Title: LOC100283933 (dTMP kinase) in Zea mays

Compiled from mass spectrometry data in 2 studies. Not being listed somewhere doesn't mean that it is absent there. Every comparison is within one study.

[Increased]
leaves of popcorn maize seedlings of the osmotic-sensitive inbred line 1877-3 | PEG osmotic stress vs control in sensitive line | 1.6× (n=3)

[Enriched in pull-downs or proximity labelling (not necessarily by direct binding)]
streptavidin pull-downs from shoot apices of maize plants treated with biotin | BAM1D-TurboID pull-down vs LTI6A-TurboID control pull-down | quantified only in BAM1D-Turbo (n=3)
streptavidin pull-downs from shoot apices of maize plants treated with biotin vs streptavidin pull-downs from shoot apices of maize non-transgenic plants treated with biotin | BAM1D-TurboID pull-down vs non-transgenic pull-down | quantified only in BAM1D-Turbo (n=3)